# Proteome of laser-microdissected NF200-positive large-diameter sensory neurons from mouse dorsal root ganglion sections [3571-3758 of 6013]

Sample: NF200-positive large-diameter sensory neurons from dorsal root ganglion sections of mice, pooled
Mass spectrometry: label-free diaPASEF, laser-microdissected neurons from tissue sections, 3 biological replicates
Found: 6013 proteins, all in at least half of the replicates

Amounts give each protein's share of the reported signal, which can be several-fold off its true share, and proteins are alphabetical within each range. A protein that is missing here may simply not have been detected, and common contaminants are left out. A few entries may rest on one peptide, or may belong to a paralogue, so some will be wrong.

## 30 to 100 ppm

| symbol | protein |
| --- | --- |
| Aagab | Alpha- and gamma-adaptin-binding protein p34 |
| Aamp | Angio-associated migratory protein |
| Abcb6 | ATP-binding cassette sub-family B member 6 |
| Abtb2 | Ankyrin repeat and BTB/POZ domain-containing protein 2 |
| Acp3 | Prostatic acid phosphatase |
| Acss1 | Acetyl-coenzyme A synthetase 2-like, mitochondrial |
| Adpgk | ADP-dependent glucokinase |
| Aebp1 | Adipocyte enhancer-binding protein 1 |
| Afg1l | AFG1-like ATPase |
| Agps | Alkyldihydroxyacetonephosphate synthase, peroxisomal |
| Akt1 | RAC-alpha serine/threonine-protein kinase |
| Aktip | AKT-interacting protein |
| Aldh1b1 | Aldehyde dehydrogenase X, mitochondrial |
| Alg8 | Dolichyl pyrophosphate Glc1Man9GlcNAc2 alpha-1,3-glucosyltransferase |
| Amacr | Alpha-methylacyl-CoA racemase |
| Armc10 | Armadillo repeat-containing protein 10 |
| Armcx2 | Armadillo repeat-containing X-linked protein 2 |
| Ash2l | Set1/Ash2 histone methyltransferase complex subunit ASH2 |
| Asph | Aspartyl/asparaginyl beta-hydroxylase |
| Atrnl1 | Attractin-like protein 1 |
| Bax | Apoptosis regulator BAX |
| Bola1 | BolA-like protein 1 |
| Borcs5 | BLOC-1-related complex subunit 5 |
| Brd4 | Bromodomain-containing protein 4 |
| Cabp1 | Calcium-binding protein 1 |
| Cacnb1 | Voltage-dependent L-type calcium channel subunit beta-1 |
| Cap2 | Adenylyl cyclase-associated protein 2 |
| Ccdc25 | Coiled-coil domain-containing protein 25 |
| Cdc73 | Parafibromin |
| Cdh1 | Cadherin-1 |
| Cdk14 | Cyclin-dependent kinase 14 |
| Cfap36 | Cilia- and flagella-associated protein 36 |
| Clip3 | CAP-Gly domain-containing linker protein 3 |
| Cmip | C-Maf-inducing protein |
| Cnot10 | CCR4-NOT transcription complex subunit 10 |
| Cnot2 | CCR4-NOT transcription complex subunit 2 |
| Cnot9 | CCR4-NOT transcription complex subunit 9 |
| Col5a1 | Collagen alpha-1(V) chain |
| Coq10a | Coenzyme Q10A |
| Coq5 | 2-methoxy-6-polyprenyl-1,4-benzoquinol methylase, mitochondrial |
| Ctsf | Cathepsin F |
| Cul4a | Cullin-4A |
| Cul9 | Cullin-9 |
| Dctn6 | Dynactin subunit 6 |
| Dhps | Deoxyhypusine synthase |
| Dhx36 | ATP-dependent DNA/RNA helicase DHX36 |
| Dipk1b | Divergent protein kinase domain 1B |
| Dis3l2 | DIS3-like exonuclease 2 |
| Dnajb12 | DnaJ homolog subfamily B member 12 |
| Eid2 | EP300-interacting inhibitor of differentiation 2 |
| Eif2ak2 | Interferon-induced, double-stranded RNA-activated protein kinase |
| Elovl7 | Very long chain fatty acid elongase 7 |
| Entpd5 | Ectonucleoside triphosphate diphosphohydrolase 5 |
| Entpd6 | Ectonucleoside triphosphate diphosphohydrolase 6 |
| Epn1 | Epsin-1 |
| Evl | Ena/VASP-like protein |
| Extl3 | Exostosin-like 3 |
| Faah | Fatty-acid amide hydrolase 1 |
| Fam222b | Protein FAM222B |
| Fam91a1 | Protein FAM91A1 |
| Flii | Protein flightless-1 homolog |
| Fmo2 | Dimethylaniline monooxygenase [N-oxide-forming] 2 |
| Frmd8 | FERM domain-containing protein 8 |
| Galnt1 | Polypeptide N-acetylgalactosaminyltransferase 1 |
| Gatb | Glutamyl-tRNA(Gln) amidotransferase subunit B, mitochondrial |
| Gfpt1 | Glutamine--fructose-6-phosphate aminotransferase [isomerizing] 1 |
| Git2 | ARF GTPase-activating protein GIT2 |
| Gm2a | Ganglioside GM2 activator |
| Gna13 | Guanine nucleotide-binding protein subunit alpha-13 |
| Gpr37l1 | G-protein coupled receptor 37-like 1 |
| Gpr89 | Golgi pH regulator |
| Gramd1b | Protein Aster-B |
| H2-Ab1 | H-2 class II histocompatibility antigen, A-D beta chain |
| Haghl | Hydroxyacylglutathione hydrolase-like protein |
| Herc2 | E3 ubiquitin-protein ligase HERC2 |
| Hint3 | Adenosine 5'-monophosphoramidase HINT3 |
| Iah1 | Isoamyl acetate-hydrolyzing esterase 1 homolog |
| Ints1 | Integrator complex subunit 1 |
| Jpt1 | Jupiter microtubule associated homolog 1 |
| Katnal1 | Katanin p60 ATPase-containing subunit A-like 1 |
| Kcns1 | Delayed-rectifier potassium channel regulatory subunit KCNS1 |
| Kif3b | Kinesin-like protein KIF3B |
| Kpna2 | Importin subunit alpha-1 |
| Lamtor2 | Ragulator complex protein LAMTOR2 |
| Larp7 | La-related protein 7 |
| Lmf1 | Lipase maturation factor 1 |
| Lrp1 | Prolow-density lipoprotein receptor-related protein 1 |
| Ltn1 | E3 ubiquitin-protein ligase listerin |
| Lysmd1 | LysM and putative peptidoglycan-binding domain-containing protein 1 |
| Man1b1 | Endoplasmic reticulum mannosyl-oligosaccharide 1,2-alpha-mannosidase |
| Maneal | Glycoprotein endo-alpha-1,2-mannosidase-like protein |
| Map3k4 | Mitogen-activated protein kinase kinase kinase 4 |
| Map3k5 | Mitogen-activated protein kinase kinase kinase 5 |
| Marcksl1 | MARCKS-related protein |
| Matn2 | Matrilin-2 |
| Memo1 | Protein MEMO1 |
| Mlycd | Malonyl-CoA decarboxylase, mitochondrial |
| Mroh1 | Maestro heat-like repeat-containing protein family member 1 |
| Mrpl16 | Large ribosomal subunit protein uL16m |
| Mrps24 | Small ribosomal subunit protein uS3m |
| Mrps25 | Small ribosomal subunit protein mS25 |
| Mtres1 | Mitochondrial transcription rescue factor 1 |
| Nasp | Nuclear autoantigenic sperm protein |
| Ncbp2 | Nuclear cap-binding protein subunit 2 |
| Ncs1 | Neuronal calcium sensor 1 |
| Neb | Nebulin |
| Necab1 | N-terminal EF-hand calcium-binding protein 1 |
| Nkiras1 | NF-kappa-B inhibitor-interacting Ras-like protein 1 |
| Nol9 | Polynucleotide 5'-hydroxyl-kinase NOL9 |
| Npc1 | NPC intracellular cholesterol transporter 1 |
| Nrcam | Neuronal cell adhesion molecule |
| Nt5c2 | Cytosolic purine 5'-nucleotidase |
| Nudt16l1 | Tudor-interacting repair regulator protein |
| Nudt19 | Acyl-coenzyme A diphosphatase NUDT19 |
| Nup133 | Nuclear pore complex protein Nup133 |
| Osgep | tRNA N6-adenosine threonylcarbamoyltransferase |
| Pag1 | Phosphoprotein associated with glycosphingolipid-enriched microdomains 1 |
| Pakap | PALM2-AKAP2 fusion protein |
| Pex3 | Peroxisomal biogenesis factor 3 |
| Phldb1 | Pleckstrin homology-like domain family B member 1 |
| Plce1 | 1-phosphatidylinositol 4,5-bisphosphate phosphodiesterase epsilon-1 |
| Plcg1 | 1-phosphatidylinositol 4,5-bisphosphate phosphodiesterase gamma-1 |
| Plpp7 | Inactive phospholipid phosphatase 7 |
| Pmvk | Phosphomevalonate kinase |
| Pnkp | Bifunctional polynucleotide phosphatase/kinase |
| Ppbp | Chemokine subfamily B Cys-X-Cys |
| Ppp2r2d | Serine/threonine-protein phosphatase 2A 55 kDa regulatory subunit B delta isoform |
| Prkca | Protein kinase C alpha type |
| Prmt5 | Protein arginine N-methyltransferase 5 |
| Ptprs | Receptor-type tyrosine-protein phosphatase S |
| Pum1 | Pumilio homolog 1 |
| Pus1 | Pseudouridylate synthase 1 homolog |
| Qrich1 | Transcriptional regulator QRICH1 |
| Qsox1 | Sulfhydryl oxidase 1 |
| Rabif | Guanine nucleotide exchange factor MSS4 |
| Raph1 | Ras association (RalGDS/AF-6) and pleckstrin homology domains 1 |
| Rmnd5a | E3 ubiquitin-protein ligase RMND5A |
| Rnf41 | E3 ubiquitin-protein ligase NRDP1 |
| Rrp12 | RRP12-like protein |
| Rrs1 | Ribosome biogenesis regulatory protein homolog |
| Rtn4ip1 | NAD(P)H oxidoreductase RTN4IP1, mitochondrial |
| Scaf8 | SR-related and CTD-associated factor 8 |
| Sh3bgr | SH3 domain-binding glutamic acid-rich protein |
| Slc25a27 | Mitochondrial uncoupling protein 4 |
| Smpd2 | Sphingomyelin phosphodiesterase 2 |
| Snf8 | Vacuolar-sorting protein SNF8 |
| Snx4 | Sorting nexin-4 |
| Sp100 | Nuclear autoantigen Sp-100 |
| Spag7 | Sperm-associated antigen 7 |
| Spats2 | Spermatogenesis-associated serine-rich protein 2 |
| Spg7 | Mitochondrial inner membrane m-AAA protease component paraplegin |
| Spns1 | Protein spinster homolog 1 |
| Sptlc1 | Serine palmitoyltransferase 1 |
| Stac2 | SH3 and cysteine-rich domain-containing protein 2 |
| Stam2 | Signal transducing adapter molecule 2 |
| Strn3 | Striatin-3 |
| Synpo | Synaptopodin |
| Taf15 | TAF15 RNA polymerase II, TATA box binding protein (TBP)-associated factor |
| Tanc1 | Protein TANC1 |
| Tarbp2 | RISC-loading complex subunit TARBP2 |
| Tbc1d17 | TBC1 domain family member 17 |
| Tbc1d5 | TBC1 domain family member 5 |
| Tecpr2 | Tectonin beta-propeller repeat containing 2 |
| Thnsl1 | Threonine synthase-like 1 |
| Timm22 | Mitochondrial import inner membrane translocase subunit Tim22 |
| Tmem106b | Transmembrane protein 106B |
| Tmem135 | Transmembrane protein 135 |
| Tmem168 | Transmembrane protein 168 |
| Tmem19 | Transmembrane protein 19 |
| Tmem59 | Transmembrane protein 59 |
| Tpp1 | Tripeptidyl-peptidase 1 |
| Trappc1 | Trafficking protein particle complex subunit 1 |
| Trmu | Mitochondrial tRNA-specific 2-thiouridylase 1 |
| Trnt1 | CCA tRNA nucleotidyltransferase 1, mitochondrial |
| Tubgcp6 | Gamma-tubulin complex component 6 |
| Txndc9 | Thioredoxin domain-containing protein 9 |
| Uck1 | Uridine-cytidine kinase 1 |
| Ugdh | UDP-glucose 6-dehydrogenase |
| Usp4 | Ubiquitin carboxyl-terminal hydrolase 4 |
| Usp47 | Ubiquitin carboxyl-terminal hydrolase 47 |
| Ust | Uronyl 2-sulfotransferase |
| Uxs1 | UDP-glucuronic acid decarboxylase 1 |
| Vps13a | Intermembrane lipid transfer protein VPS13A |
| Xpnpep3 | Xaa-Pro aminopeptidase 3 |
| Xpot | Exportin-T |
| Zc3h14 | Zinc finger CCCH domain-containing protein 14 |
| Zfyve19 | Abscission/NoCut checkpoint regulator |
| Zw10 | Centromere/kinetochore protein zw10 homolog |